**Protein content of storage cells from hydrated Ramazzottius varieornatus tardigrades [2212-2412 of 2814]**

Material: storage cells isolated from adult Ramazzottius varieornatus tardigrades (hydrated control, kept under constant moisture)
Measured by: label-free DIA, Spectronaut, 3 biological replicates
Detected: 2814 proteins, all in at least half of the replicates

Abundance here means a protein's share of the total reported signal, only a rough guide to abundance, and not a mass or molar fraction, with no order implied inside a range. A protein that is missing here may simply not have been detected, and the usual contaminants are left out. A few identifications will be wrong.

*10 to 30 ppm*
RvY_00067-1 (Beta-galactosidase)
RvY_00863-2 (Uncharacterized protein)
RvY_00886-1 (Tetratricopeptide repeat protein 7 N-terminal domain-containing protein)
RvY_00933-1 (glutathione transferase)
RvY_01351 (MAP/microtubule affinity-regulating kinase 3)
RvY_01360-1 (t-SNARE coiled-coil homology domain-containing protein)
RvY_01455 (EF-hand domain-containing protein)
RvY_01699-1 (RRM domain-containing protein)
RvY_01725 (EF-hand domain-containing protein)
RvY_03217-1 (Deoxyribonuclease TATDN1)
RvY_03323-1 (C2H2-type domain-containing protein)
RvY_03422-1 (GPN-loop GTPase)
RvY_03984-1 (ethanolamine kinase)
RvY_04104-1 (ADP-ribosylation factor-like protein 6-interacting protein 1)
RvY_04110-1 (Phosphorylase b kinase regulatory subunit)
RvY_04111-1 (Parafibromin)
RvY_04751-1 (Purine nucleoside phosphorylase)
RvY_04774-1 (deoxyhypusine synthase)
RvY_04892-1 (Uncharacterized protein)
RvY_04900-1 (26S proteasome non-ATPase regulatory subunit 8)
RvY_05120-1 (type I protein arginine methyltransferase)
RvY_05219-1 (Replication factor C subunit 2)
RvY_05328 (EGF-like domain-containing protein)
RvY_05365-1 (Glucose-methanol-choline oxidoreductase N-terminal domain-containing protein)
RvY_05451-1 (Uncharacterized protein)
RvY_05743-1 (EGF-like domain-containing protein)
RvY_05841-1 (Uncharacterized protein)
RvY_06006-1 (protein-tyrosine-phosphatase)
RvY_06092-1 (GTP cyclohydrolase 1)
RvY_06684-1 (Arf-GAP domain-containing protein)
RvY_07113-1 (Uncharacterized protein)
RvY_07216-1 (trimethyllysine dioxygenase)
RvY_07296-1 (CAHS9)
RvY_07767-1 (Tubulin-specific chaperone E)
RvY_07933-1 (RRM domain-containing protein)
RvY_07949-1 (NADH dehydrogenase [ubiquinone] flavoprotein 1, mitochondrial)
RvY_08142-1 (Uncharacterized protein)
RvY_08372-1 (HORMA domain-containing protein)
RvY_08632-1 (Protein YIF1)
RvY_08690-1 (RRM domain-containing protein)
RvY_08941-1 (Basement membrane-specific heparan sulfate proteoglycan core protein)
RvY_09160-1 (SAM domain-containing protein)
RvY_09206-1 (Large ribosomal subunit protein uL23m)
RvY_09477-1 (DRBM domain-containing protein)
RvY_09489-1 (U6 small nuclear RNA (adenine-(43)-N(6))-methyltransferase)
RvY_09519-1 (RRM domain-containing protein)
RvY_09540-1 (EF-hand domain-containing protein)
RvY_09671-1 (phosphatidylinositol-3,5-bisphosphate 3-phosphatase)
RvY_09877-1 (FXNA-like protease)
RvY_10046-1 (UBP-type domain-containing protein)
RvY_10090-1 (Coiled-coil domain-containing protein 93)
RvY_10176 (C2 domain-containing protein)
RvY_10448-1 (Nucleolar and coiled-body phosphoprotein)
RvY_10571-1 (Uncharacterized protein)
RvY_11259 (RH1 domain-containing protein)
RvY_11568-1 (protein kinase C)
RvY_12047-1 (Transcription elongation regulator 1)
RvY_12439-1 (RCC1-like domain-containing protein)
RvY_12576-1 (Winged helix-turn-helix domain-containing protein)
RvY_12652-1 (Cullin-4)
RvY_12669-1 (dipeptidyl-peptidase III)
RvY_12758-1 (Terpene cyclase/mutase family member)
RvY_12841-1 (Methionine--tRNA ligase, cytoplasmic)
RvY_12958-1 (Uncharacterized protein)
RvY_12960-1 (UNC93-like protein MFSD11)
RvY_13112-1 (GRIP domain-containing protein)
RvY_13263-1 (NADP-dependent oxidoreductase domain-containing protein)
RvY_13272-1 (Guanine nucleotide-binding protein-like 1)
RvY_14322-1 (TauD/TfdA-like domain-containing protein)
RvY_14413 (Methionine adenosyltransferase 2 subunit beta)
RvY_14902-1 (UDP-glucuronosyltransferase)
RvY_15318-1 (C2H2-type domain-containing protein)
RvY_15864 (Zinc transporter 2)
RvY_15908-1 (Pinin)
RvY_15957-1 (Cyclin-dependent kinase 7)
RvY_16352-1 (maleylacetoacetate isomerase)
RvY_16415-1 (BRCT domain-containing protein)
RvY_16786 (Uncharacterized protein)
RvY_17091-1 (THAP-type domain-containing protein)
RvY_17193-1 (Serine/threonine-protein phosphatase)
RvY_17434-1 (Uncharacterized protein)
RvY_17472-1 (Peptidase M13 N-terminal domain-containing protein)
RvY_17785-1 (Pre-mRNA-processing factor 6)
RvY_17826-1 (RNA helicase)
RvY_17967-1 (Metalloendopeptidase)
RvY_17993-1 (LIM zinc-binding domain-containing protein)
RvY_18250-1 (RRM domain-containing protein)
RvY_18258-1 (CTLH domain-containing protein)
RvY_18982-1 (type I protein arginine methyltransferase)

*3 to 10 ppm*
RvY_00186-1 (ADF-H domain-containing protein)
RvY_00485-1 (Uncharacterized protein)
RvY_00549-1 (RAP domain-containing protein)
RvY_00745-1 (Protein sidekick)
RvY_00936-1 (Transmembrane protein 192)
RvY_01154-1 (HSP70-1)
RvY_01223-1 (Dickkopf N-terminal cysteine-rich domain-containing protein)
RvY_01274-1 (Uncharacterized protein)
RvY_02084-1 (Putative alpha-L-fucosidase)
RvY_02258-1 (Alpha/beta hydrolase fold-3 domain-containing protein)
RvY_03305-1 (non-specific serine/threonine protein kinase)
RvY_03529-1 (Tudor domain-containing protein)
RvY_03530-1 (Uncharacterized protein)
RvY_03920-1 (Catalase)
RvY_04088-1 (Serine aminopeptidase S33 domain-containing protein)
RvY_04160-1 (Ornithine aminotransferase)
RvY_04185-1 (Chitin-binding type-2 domain-containing protein)
RvY_04541-1 (Pyridoxal phosphate homeostasis protein)
RvY_04675-1 (RRM domain-containing protein)
RvY_04709-1 (UDP-glucuronosyltransferase)
RvY_04870 (RBR-type E3 ubiquitin transferase)
RvY_05032-1 (Sarcolemmal membrane-associated protein)
RvY_05098-1 (Uncharacterized protein)
RvY_05221-1 (UBA domain-containing protein)
RvY_05259-1 (phosphoribosylformylglycinamidine synthase)
RvY_05409-1 (Ras-related protein Rab-43)
RvY_05778-1 (DNA replication licensing factor MCM6)
RvY_05884-1 (BZIP domain-containing protein)
RvY_06323-1 (Annexin)
RvY_06396-1 (Ubiquilin)
RvY_06538-1 (Fibronectin type-III domain-containing protein)
RvY_06641-1 (V-type proton ATPase subunit a)
RvY_06791-1 (Sialate O-acetylesterase domain-containing protein)
RvY_06970-1 (Synembryn-A)
RvY_06976 (Complex 1 LYR protein domain-containing protein)
RvY_07068 (Biogenesis of lysosome-related organelles complex 1 subunit 2)
RvY_07073 (Uncharacterized protein)
RvY_07106-1 (Glucosamine 6-phosphate N-acetyltransferase)
RvY_07123-1 (Prefoldin subunit 5)
RvY_07164-1 (Uncharacterized protein)
RvY_07378-1 (Methylmalonyl-CoA epimerase, mitochondrial)
RvY_07383-1 (Transcription initiation factor IIF subunit alpha)
RvY_07468-1 (Suppressor of forked domain-containing protein)
RvY_07595-1 (DNA helicase)
RvY_07876-1 (Kazal-like domain-containing protein)
RvY_07960-1 (UBX domain-containing protein)
RvY_08152 (Uncharacterized protein)
RvY_08373-1 (Mitochondrial-processing peptidase subunit alpha)
RvY_08569-1 (Adenylate kinase active site lid domain-containing protein)
RvY_08790-1 (Phospholipid/glycerol acyltransferase domain-containing protein)
RvY_08814-1 (28S ribosomal protein S36, mitochondrial)
RvY_08905 (Phosphodiesterase)
RvY_08935-1 (Dynamin-like GTPase OPA1, mitochondrial)
RvY_09109-1 (Large ribosomal subunit protein uL18m)
RvY_09438 (Serine/arginine repetitive matrix protein 1)
RvY_09470-1 (protein-tyrosine-phosphatase)
RvY_09505-1 (Eukaryotic translation initiation factor 4 gamma 2)
RvY_09513-5 (CTLH domain-containing protein)
RvY_09722-1 (t-SNARE coiled-coil homology domain-containing protein)
RvY_09904-1 (U6 snRNA-associated Sm-like protein LSm3)
RvY_09968-1 (START domain-containing protein)
RvY_09981-1 (Ubiquitin carboxyl-terminal hydrolase MINDY)
RvY_10234 (S-methyl-5-thioribose-1-phosphate isomerase)
RvY_10798-1 (Thioredoxin)
RvY_10923 (Peptidyl-prolyl cis-trans isomerase E)
RvY_10974-1 (Amino acid transporter transmembrane domain-containing protein)
RvY_11331-1 (Dynamin-type G domain-containing protein)
RvY_11441-1 (non-specific serine/threonine protein kinase)
RvY_11973-1 (Troponin T)
RvY_12013-1 (Phosphoglycolate phosphatase)
RvY_12616-1 (Chromo domain-containing protein)
RvY_12691-1 (Septin-type G domain-containing protein)
RvY_12788-1 (SEC7 domain-containing protein)
RvY_13585-1 (Kynurenine 3-monooxygenase)
RvY_13836 (RRM domain-containing protein)
RvY_14008-1 (Elongator complex protein 3)
RvY_14230-1 (HELP domain-containing protein)
RvY_14298-1 (Sulfhydryl oxidase)
RvY_14356-1 (Charged multivesicular body protein 2a)
RvY_14482-1 (Structural maintenance of chromosomes protein)
RvY_14637-1 (Anamorsin homolog)
RvY_14760-1 (Phosphatidylethanolamine-binding protein)
RvY_15178-1 (DM2 domain-containing protein)
RvY_15346-1 (DNA polymerase delta subunit 3)
RvY_15475-1 (Phospholipid-transporting ATPase)
RvY_15490-1 (Alpha-amylase)
RvY_15563-1 (TATA element modulatory factor 1 TATA binding domain-containing protein)
RvY_15599-1 (2-hydroxyacyl-CoA lyase 2)
RvY_15656-1 (non-specific serine/threonine protein kinase)
RvY_15711-1 (Acyltransferase)
RvY_15891-1 (DUF4604 domain-containing protein)
RvY_15929-1 (60S ribosomal export protein NMD3)
RvY_15962-1 (J domain-containing protein)
RvY_17074-1 (Uncharacterized protein)
RvY_17175 (Uncharacterized protein)
RvY_17375-1 (Matrin-type domain-containing protein)
RvY_17386 (Uncharacterized protein)
RvY_17388-1 (Uncharacterized protein)
RvY_17582-1 (Coiled-coil domain-containing protein)
RvY_17705-1 (GP-PDE domain-containing protein)
RvY_17737-1 (Centromere/kinetochore protein zw10 homolog)
RvY_17824-1 (RNA helicase)
RvY_17849-1 (Ribosomal protein L1)
RvY_18288-1 (Tudor-knot domain-containing protein)
RvY_18329-1 (Inner centromere protein ARK-binding domain-containing protein)
RvY_18505 (Uncharacterized protein)
RvY_18796-1 (Acid phosphatase)
RvY_18834-1 (E3 ubiquitin-protein ligase listerin)
RvY_18879-1 (Uncharacterized protein)
RvY_18985-1 (Glucosylceramidase)
RvY_19188-1 (t-SNARE coiled-coil homology domain-containing protein)
RvY_19243-1 (Glutamate--cysteine ligase)